**LOC115594248 (C3/C5 convertase), Sparus aurata**

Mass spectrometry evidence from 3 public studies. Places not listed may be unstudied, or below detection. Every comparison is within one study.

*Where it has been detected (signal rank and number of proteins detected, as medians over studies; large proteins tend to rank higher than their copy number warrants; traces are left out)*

  liver; rank 920 of 1600 (1 study)
  skin mucus; rank 1600 of 3000 (1 study)

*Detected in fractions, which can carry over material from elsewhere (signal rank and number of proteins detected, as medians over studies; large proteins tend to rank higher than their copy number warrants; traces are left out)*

  blood plasma, depleted of abundant proteins; rank 50 of 210 (1 study)
  blood plasma, depleted of abundant proteins (Sparus aurata with Sparicotyle chrysophrii); rank 59 of 210 (1 study)